**KH domain-containing, RNA-binding, signal transduction-associated protein 2 (KHDRBS2) in Homo sapiens**

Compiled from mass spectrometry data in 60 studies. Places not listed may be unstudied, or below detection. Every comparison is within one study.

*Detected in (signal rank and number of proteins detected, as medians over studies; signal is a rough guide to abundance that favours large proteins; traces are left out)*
- SEM cells | rank 200 of 8100 (1 study)
- MAST109 cells | rank 430 of 8700 (1 study)
- Mast97 cells | rank 440 of 8700 (1 study)
- KCNR cells | rank 440 of 8700 (1 study)
- pheochromocytoma cells | rank 1100 of 3600 (1 study)
- pancreatic β-like cell spheroids | rank 950 of 2400 (1 study)
- iPSC-derived dopaminergic neurons | rank 1900 of 8800 (1 study)
- medulloblastoma tumor | rank 2000 of 8300 (1 study)
- neurons | rank 1700 of 5800 (1 study)
- spleen | rank 1200 of 3200 (1 study)
- LGG275 astrocytoma cells | rank 1800 of 5300 (1 study)
- Merkel cell carcinoma xenograft tumor (Homo sapiens with Mus musculus) | rank 2600 of 11000 (1 study)
- double-positive cells | rank 1900 of 5800 (1 study)
- dentate gyrus | rank 1900 of 4900 (1 study)
- MO3.13 cells | rank 1200 of 1700 (1 study)
- iPSC-derived neuronal cells | rank 2600 of 7600 (1 study)
- neural progenitor cells | rank 2500 of 7300 (3 studies, 230 to 4400)
- OCI cells | rank 1700 of 2900 (1 study)
- cerebral organoids | rank 2700 of 7200 (4 studies, 1700 to 4600)
- iPSC-derived cardiomyocytes | rank 3300 of 11000 (1 study)
- stem cell-derived islets | rank 2200 of 4700 (1 study)
- CHLA-266 cells | rank 1800 of 2700 (1 study)
- colorectal cancer organoids | rank 2700 of 6400 (1 study)
- brain organoids (Homo sapiens with Oropouche virus) | rank 2600 of 5200 (1 study)
- medulloblastoma | rank 3500 of 7700 (2 studies, 1900 to 5000)
- pluripotent stem cell-derived neurons | rank 2500 of 4100 (1 study)
- telencephalic organoids | rank 3100 of 5900 (1 study)
- prostate cancer cells | rank 3700 of 8400 (2 studies, 980 to 6400)
- iPSC-derived neural cells | rank 3800 of 8300 (1 study)
- iPSC-derived neurons | rank 3700 of 7600 (2 studies, 2200 to 5100)
- prefrontal cortex | rank 3900 of 8500 (1 study)
- entorhinal cortex | rank 2900 of 4800 (1 study)
- induced neurons | rank 3800 of 7800 (2 studies, 850 to 6700)
- embryonic stem cells | rank 4300 of 9300 (2 studies, 3100 to 5500)
- WaGa cells (Homo sapiens with Merkel cell polyomavirus) | rank 2900 of 4200 (1 study)
- 22Rv1 cells | rank 3700 of 6100 (2 studies, 3100 to 4200)
- induced pluripotent stem cells | rank 4300 of 7600 (2 studies, 3200 to 5300)
- cortical organoids | rank 3800 of 6100 (1 study)
- hESC-derived organoids | rank 4200 of 7200 (1 study)
- embryoid bodies | rank 4800 of 9000 (1 study)
- HEL cells | rank 3800 of 5500 (1 study)
- mobilized peripheral blood CD34+ cells | rank 4800 of 8300 (1 study)
- OPM-2 cells | rank 4800 of 8100 (1 study)
- LP-1 cells | rank 5200 of 8100 (1 study)
- lung | rank 6000 of 9800 (2 studies, 4500 to 7500)
- JJN-3 cells | rank 5800 of 8400 (1 study)

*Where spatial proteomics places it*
- nucleus | NCI-H727 cells, iNeurons

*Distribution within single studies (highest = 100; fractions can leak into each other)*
- embryoid bodies 100, embryonic stem cells 66, foreskin fibroblasts 32
- induced pluripotent stem cells 100
- fractions of neural stem cells: nucleus 100, whole 17, cytosol 12

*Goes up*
- 10-week cortical organoids differentiated from human induced pluripotent stem cells vs human induced pluripotent stem cells (UCLiOO017-A-1 line); cortical organoids (IDMA medium) vs undifferentiated iPSCs: 2.9-fold (n=3)
- human neural stem cells differentiated in culture for 14 days vs human neural stem cells in culture; 14 days of differentiation (PBS) vs undifferentiated: 6.7-fold (n=3)
- embryoid bodies differentiated from human H9 embryonic stem cells vs human H9 embryonic stem cells; embryoid body differentiation vs undifferentiated stem cells: 1.5-fold (n=3)
- human HEK293T cells; chronic heat stress 39 °C for 4 days vs 37 °C, wild type: 3.3-fold (n=3)
- human HEK293T cells; chronic heat stress 39 °C for 1 day vs 37 °C, Hsp90β knockout: 1.6-fold (n=3)
- human HEK293T cells; chronic heat stress 39 °C for 4 days vs 37 °C, Hsp90β knockout: 1.7-fold (n=3)
- H9 human embryonic stem cells differentiating into induced neurons by NGN2 induction; day 1 vs day 0 of neuronal differentiation: 3.5-fold (n=2)
- H9 human embryonic stem cells differentiating into induced neurons by NGN2 induction; day 2 vs day 0 of neuronal differentiation: 6.7-fold (n=2)
- H9 human embryonic stem cells differentiating into induced neurons by NGN2 induction; day 4 vs day 0 of neuronal differentiation: 7.8-fold (n=2)
- H9 human embryonic stem cells differentiating into induced neurons by NGN2 induction; day 6 vs day 0 of neuronal differentiation: 7.2-fold (n=2); this study has 3 more such comparisons
- human iPSC-derived cells carrying doxycycline-inducible NGN2, cultured feeder-free; day 7 of neuronal induction vs undifferentiated iPSCs: 2.3-fold (n=3)
- human iPSC-derived cells carrying doxycycline-inducible NGN2, cultured feeder-free; day 14 of neuronal induction vs undifferentiated iPSCs: 4.2-fold (n=3)
- human induced pluripotent stem cells differentiated into keratinocytes in culture; day 17 of differentiation vs day 0: 3.2-fold (n=5)
- human pluripotent stem cells differentiating into cerebral organoids; 4 days vs 0 min of differentiation: 1.6-fold (n=4)
- human pluripotent stem cells differentiating into cerebral organoids; 8 days vs 0 min of differentiation: 1.8-fold (n=4)
- human WaGa Merkel cell carcinoma cells; TA shRNA knockdown vs no knockdown, both with doxycycline for 9 days: 2.4-fold (n=3)

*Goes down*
- human iPSC-derived endothelial cells vs human induced pluripotent stem cells; iPSC-derived endothelial cells (day 21) vs undifferentiated iPSCs: quantified only in iPSC (n=3)
- human induced pluripotent stem cells differentiated into keratinocytes in culture; passage 0 vs day 17 of differentiation: 2.2-fold (n=5)
- hSYN1::dTomato-positive cells FACS-sorted from telencephalic organoids grown from human H9 dual reporter stem cells; day 120 vs day 40 in hSYN1::dTomato+ neurons: 2.6-fold (n=3)
- intact dorsal forebrain-enriched telencephalic organoids grown from human H9 embryonic stem cells; day 60 vs day 40: 1.4-fold (n=3)

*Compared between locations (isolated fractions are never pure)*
- cortical brain tissue of healthy adult humans; isolated cerebral vessels vs bulk cortical tissue: 3.7-fold higher (n=4)
- Homo sapiens; HUVECs vs iPSCs: quantified only in iPSC (n=3)
- Homo sapiens iPSC-derived cortical neurons; neurites vs somata, wild-type ZNF804A: 2.6-fold lower (n=5)
- sorted cells of the IDH1-mutant astrocytoma-derived line LGG275 after growth factor withdrawal; CD44-negative GLAST-negative oligodendrocyte-like cells vs CD44-positive GLAST-positive astrocyte-like cells: 1.9-fold lower (n=3)
- human neural stem cells; nucleus vs whole cell input: 5.8-fold higher (n=4)
- human neural stem cells; nucleus vs cytosol: 7.7-fold higher (n=4)
- Homo sapiens; hSYN1::dTomato+ neurons vs SOX2::EGFP+ progenitors at day 60: 1.6-fold higher (n=3)
- Homo sapiens; hSYN1::dTomato+ neurons vs SOX2::EGFP+ progenitors at day 90: 1.5-fold higher (n=3)